Chlorocebus sabaeus Thioesterase superfamily member 6 (THEM6)

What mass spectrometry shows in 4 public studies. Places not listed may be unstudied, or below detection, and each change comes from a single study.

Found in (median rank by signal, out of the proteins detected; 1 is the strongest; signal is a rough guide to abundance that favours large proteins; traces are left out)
Vero E6 cells — #1900 of 5100 (2 studies, 1900 to 2000)
Vero E6 cells (Chlorocebus sabaeus with Severe acute respiratory syndrome coronavirus 2) — #1900 of 4400 (3 studies, 1300 to 2500)
COS-7 cells — #3800 of 7900 (1 study)